Coiled-coil domain containing 97 (CCDC97) in Sus scrofa [ENSSSCP00000003266.4]

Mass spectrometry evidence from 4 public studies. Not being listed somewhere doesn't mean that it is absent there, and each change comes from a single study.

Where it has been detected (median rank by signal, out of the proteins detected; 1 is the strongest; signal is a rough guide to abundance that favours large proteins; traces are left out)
- endometrium  rank 2600 of 5100 (1 study)
- liver  rank 3000 of 5600 (1 study)
- longissimus dorsi muscle  rank 2900 of 5100 (1 study)
- pancreatic ductal organoids  rank 5000 of 8300 (1 study)